**Metabolites in retinas of streptozotocin-treated neonatal mice given a PBS vehicle**

Newborn C57BL/6J mice received daily intraperitoneal streptozotocin, a toxin that destroys insulin-producing pancreatic beta cells, which causes hyperglycemia and delays retinal blood vessel growth. This neonatal model mimics aspects of the first phase of retinopathy of prematurity, a leading cause of childhood blindness. These pups were injected with PBS from postnatal day 7 to 10 as the vehicle control for an L-isoleucine treatment, and retinas pooled from several pups were collected at day 10 for polar metabolite profiling.

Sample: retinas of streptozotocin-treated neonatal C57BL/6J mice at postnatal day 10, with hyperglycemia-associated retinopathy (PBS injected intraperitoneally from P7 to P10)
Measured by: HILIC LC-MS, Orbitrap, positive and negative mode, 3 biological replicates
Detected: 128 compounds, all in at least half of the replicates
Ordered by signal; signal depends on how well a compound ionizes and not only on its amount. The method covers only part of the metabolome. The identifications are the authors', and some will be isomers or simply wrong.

1. Creatine
2. Phosphorylcholine
3. Carnitine
4. Adenosine
5. Taurine
6. Betaine
7. Nicotinamide
8. Proline
9. Glutamine
10. Acetylcarnitine
11. Hypoxanthine
12. Lactic acid
13. Tyrosine
14. Phenylalanine
15. Guanine
16. Adenine
17. Methionine
18. Malic acid
19. Glutamic acid
20. Tryptophan
21. Hypotaurine
22. Palmitic acid
23. Aspartic acid
24. Histidine
25. Creatinine
26. AMP
27. Citrulline
28. Valine
29. Guanidoacetic acid
30. Citric acid
31. Isoleucine
32. Pantothenic acid
33. Inosine
34. Alanine
35. Leucine
36. Lysine
37. CAR 4:0
38. Guanosine
39. Serine
40. Arginine
41. Phosphoethanolamine
42. Pipecolic acid
43. GMP
44. Glycine
45. CAR 3:0
46. UMP
47. beta-Alanine
48. Glutathione disulfide
49. Succinic acid
50. D-2-Hydroxyglutaric acid
51. Glycerol 3-phosphate
52. Cytidine
53. 4-Hydroxyproline
54. UDP-glucose
55. Uridine
56. 5'-Methylthioadenosine
57. Glutathione
58. Carnosine
59. Fumaric acid
60. CAR 5:0
61. Uracil
62. Xanthine
63. N-Acetylserine
64. 1-Methylnicotinamide
65. Asparagine
66. Ornithine
67. Threonine
68. S-Adenosylmethionine
69. ADP
70. cis-Aconitic acid
71. 3-Hydroxybutyric acid
72. Glucose 6-phosphate
73. Ureidopropionic acid
74. Sarcosine
75. Cystathionine
76. Ribose 1-phosphate
77. Carbamoyl phosphate
78. Fructose 6-phosphate
79. CMP
80. Sedoheptulose 7-phosphate
81. Allantoin
82. UDP
83. Acetoacetic acid
84. N-Acetylglutamine
85. S-Adenosylhomocysteine
86. UDP-N-acetylglucosamine
87. NAD+
88. IMP
89. N-Acetylalanine
90. Ribose 5-phosphate
91. Phosphoenolpyruvic acid
92. Choline
93. Pyruvic acid
94. Thymidine
95. Glyceraldehyde 3-phosphate
96. Dihydroxyacetone phosphate
97. Adenylosuccinic acid
98. Aminoadipic acid
99. N-Acetylphenylalanine
100. GDP
101. N-Acetylglutamic acid
102. Phosphocreatine
103. 2-Oxoglutaric acid
104. Xanthylic acid
105. Glucose
106. N-Acetylornithine
107. 3-Phosphoglyceric acid
108. Kynurenine
109. N-Acetylmethionine
110. N-Acetylcysteine
111. Orotic acid
112. Argininosuccinic acid
113. NADP+
114. ATP
115. cAMP
116. Saccharopine
117. CDP
118. Fructose 1,6-bisphosphate
119. FAD
120. NADH
121. Nicotinic acid
122. ADP-ribose
123. 6-Phosphogluconic acid
124. Dihydroorotic acid
125. Carbamoylaspartic acid
126. Homocysteine
127. UTP
128. Phosphoserine

Creatine leads the list, followed by phosphorylcholine, carnitine and adenosine, with the osmolytes taurine and betaine also near the top. Adenosine and hypoxanthine rank high while ATP, ADP and NAD+ rank low, which may partly reflect nucleotide breakdown during tissue collection and should be kept in mind. Glucose ranks low despite the hyperglycemic state, but free sugars ionize poorly with this method, so its rank says little about its amount.